Os07g0141400 (23 kDa subunit of oxygen evolving system of photosystem II), Oryza sativa

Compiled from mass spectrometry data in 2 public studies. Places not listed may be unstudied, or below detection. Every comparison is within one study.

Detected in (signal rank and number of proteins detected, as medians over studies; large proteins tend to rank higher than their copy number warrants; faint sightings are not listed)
- shoot  #19 of 4300 (1 study)
- shoot (Oryza sativa with Rhizoctonia solani)  #19 of 4300 (1 study)
- leaf (Oryza sativa with Schizotetranychus oryzae)  #15 of 510 (1 study)

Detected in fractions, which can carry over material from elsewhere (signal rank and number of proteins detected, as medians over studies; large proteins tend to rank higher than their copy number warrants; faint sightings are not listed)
- shoot, extracellular vesicles (Oryza sativa with Rhizoctonia solani)  #160 of 3300 (1 study)
- shoot, extracellular vesicles  #190 of 3900 (1 study)